# Triticum aestivum 40S ribosomal protein S4 (CFC21_005863) [A0A1D5SLI4]

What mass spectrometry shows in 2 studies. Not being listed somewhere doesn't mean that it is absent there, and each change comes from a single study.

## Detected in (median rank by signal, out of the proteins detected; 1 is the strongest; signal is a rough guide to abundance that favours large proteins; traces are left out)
wheat flour: no. 110 of 1900 (1 study)
sourdough (microbial community with Triticum aestivum): no. 170 of 2500 (1 study)
sourdough bread (microbial community with Triticum aestivum): no. 160 of 1800 (1 study)
yeast bread (Triticum aestivum with Saccharomyces cerevisiae): no. 140 of 1400 (1 study)
leaf: no. 84 of 140 (1 study)